Proteins in a crude protein extract of the dodder Cuscuta epithymum herbal product

Cuscuta epithymum is a parasitic, nearly leafless dodder that twines around and draws nutrients from host plants. This material is a commercial crude herbal product harvested from plants growing on camelthorn (Alhagi maurorum) and alfalfa (Medicago sativa), used in traditional medicine. Proteins were extracted by salting-out, digested with trypsin and identified by shotgun mass spectrometry. Because no C. epithymum genome was available, peptides were matched to a database of all Cuscuta sequences, so identifications carry the names of related dodder species.

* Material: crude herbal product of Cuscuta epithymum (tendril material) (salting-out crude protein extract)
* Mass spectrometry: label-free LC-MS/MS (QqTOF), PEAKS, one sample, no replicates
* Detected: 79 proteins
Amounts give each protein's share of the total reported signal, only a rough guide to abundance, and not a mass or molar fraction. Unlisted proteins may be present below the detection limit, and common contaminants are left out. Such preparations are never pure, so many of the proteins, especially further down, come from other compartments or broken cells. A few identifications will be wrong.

rank	symbol	protein name	amount (%)
1	DM860_013807	23 kDa jasmonate-induced protein-like	7.7
2	CCAM_LOCUS32295	23 kDa jasmonate-induced protein	7.7
3	DM860_013717	23 kDa jasmonate-induced protein-like	7.7
4	CCAM_LOCUS22809	23 kDa jasmonate-induced protein	7.7
5	CCAM_LOCUS22811	23 kDa jasmonate-induced protein-like	5.8
6	CCAM_LOCUS32298	23 kDa jasmonate-induced protein	4.6
7	DM860_010029	Strictosidine synthase conserved region domain-containing protein	3.3
8	CCAM_LOCUS29234	RNase H type-1 domain-containing protein	3.3
9	CCAM_LOCUS31613	Strictosidine synthase conserved region domain-containing protein	3.3
10	CCAM_LOCUS30348	Peroxidase	2.8
11	CCAM_LOCUS23457	Peroxidase	2.8
12	CCAM_LOCUS37779	Polyubiquitin	2.3
13	CCAM_LOCUS32447	Bet v I/Major latex protein domain-containing protein	1.9
14	CCAM_LOCUS3500	EF-hand domain-containing protein	1.7
15	CCAM_LOCUS32870	EF-hand domain-containing protein	1.7
16	CCAM_LOCUS9272	EF-hand domain-containing protein	1.7
17	DM860_009362	EF-hand domain-containing protein	1.7
18	DM860_008680	Histone H2A	1.5
19	CCAM_LOCUS33592	Histone H2A	1.5
20	CCAM_LOCUS1423	Histone H2A	1.5
21	CCAM_LOCUS15704	Histone H2A	1.5
22	DM860_011912	Histone H2A	1.5
23	CCAM_LOCUS41190	Triosephosphate isomerase	1.4
24	DM860_000139	Histone H4	1.4
25	CCAM_LOCUS18497	Histone H4	1.4
26	CCAM_LOCUS478	Threonine dehydratase	1.3
27	DM860_008763	Threonine dehydratase	1.3
28	CCAM_LOCUS10726	Histone H2B	1.3
29	DM860_009207	Histone H2B	1.3
30	rbcL	Ribulose bisphosphate carboxylase large chain	1.1
31	CCAM_LOCUS792	Lactoylglutathione lyase	1.1
32	CCAM_LOCUS40485	Malate dehydrogenase	0.84
33	CCAM_LOCUS38464	Malate dehydrogenase	0.84
34	DM860_014832	Malate dehydrogenase	0.84
35	CCAM_LOCUS19588	Superoxide dismutase	0.79
36	CCAM_LOCUS31301	Aspergillus nuclease S1	0.68
37	CCAM_LOCUS21552	phosphopyruvate hydratase	0.64
38	CCAM_LOCUS29817	phosphopyruvate hydratase	0.64
39	DM860_003329	phosphopyruvate hydratase	0.64
40	DM860_003328	phosphopyruvate hydratase	0.64
41	DM860_007021	Glyceraldehyde-3-phosphate dehydrogenase	0.58
42	CCAM_LOCUS30347	Peroxidase	0.41
43	CCAM_LOCUS33197	Histone H2A	0.36
44	CCAM_LOCUS39957	Histone H2A	0.36
45	CCAM_LOCUS6196	thioredoxin-dependent peroxiredoxin	0.34
46	CCAM_LOCUS20852	thioredoxin-dependent peroxiredoxin	0.34
47	DM860_008817	thioredoxin-dependent peroxiredoxin	0.34
48	CCAM_LOCUS44128	Histone H3	0.33
49	DM860_001218	Histone H3	0.33
50	CCAM_LOCUS17683	Histone H3	0.33
51	CCAM_LOCUS19447	Histone H3	0.33
52	DM860_004364	Histone H3	0.33
53	DM860_005248	5-methyltetrahydropteroyltriglutamate--homocysteine S-methyltransferase	0.31
54	CCAM_LOCUS5682	Alpha-glucosidase	0.3
55	DM860_009433	Alpha-glucosidase	0.3
56	CCAM_LOCUS23067	Alpha-glucosidase	0.3
57	CUS	Alpha-amylase	0.17
58	CCAM_LOCUS1794	RuBisCO large subunit-binding protein subunit beta chloroplastic	0.16
59	DM860_002730	5-methyltetrahydropteroyltriglutamate--homocysteine S-methyltransferase	0.14
60	CCAM_LOCUS31026	5-methyltetrahydropteroyltriglutamate--homocysteine S-methyltransferase	0.14
61	CCAM_LOCUS32829	5-methyltetrahydropteroyltriglutamate--homocysteine S-methyltransferase	0.14
62	CCAM_LOCUS35490	Uncharacterized protein	0.13
63	CCAM_LOCUS43839	Cupin type-1 domain-containing protein	0.12
64	CCAM_LOCUS42349	Cupin type-1 domain-containing protein	0.087
65	CCAM_LOCUS32814	Elongation factor 1-alpha	0.04
66	DM860_002742	Elongation factor 1-alpha	0.04
67	CCAM_LOCUS31039	Elongation factor 1-alpha	0.04
68	CCAM_LOCUS33186	Heat shock protein 70	0.038
69	DM860_006256	Elongation factor 1-alpha	0.038
70	CCAM_LOCUS38395	Elongation factor 1-alpha	0.038
71	CCAM_LOCUS19005	Alpha-amylase	0.035
72	CCAM_LOCUS43269	alpha-amylase	0.035
73	CCAM_LOCUS41554	14-3-3 domain-containing protein	0.035
74	CCAM_LOCUS30011	14-3-3 domain-containing protein	0.035
75	CCAM_LOCUS15944	thioredoxin-dependent peroxiredoxin	0.022
76	DM860_010451	thioredoxin-dependent peroxiredoxin	0.022
77	DM860_015792	Heat shock protein 70	0.02
78	CCAM_LOCUS27613	Heat shock protein 70	0.02
79	CCAM_LOCUS5560	Heat shock protein 70	0.02

The most abundant entries are 23 kDa jasmonate-induced proteins, defence-related proteins of the kind induced by wounding and stress, followed by strictosidine synthase-like proteins, RNase H domain proteins, peroxidases and polyubiquitin, with histones somewhat lower. Rubisco large chain is present at a middling level. Because the search was restricted to Cuscuta sequences, host-plant proteins could not be recognised as such, though conserved host proteins sharing peptides with Cuscuta entries may be counted under them. Closely related entries often share the same value because they were matched by shared peptides. Values are each protein's percentage share of total signal, not absolute amounts.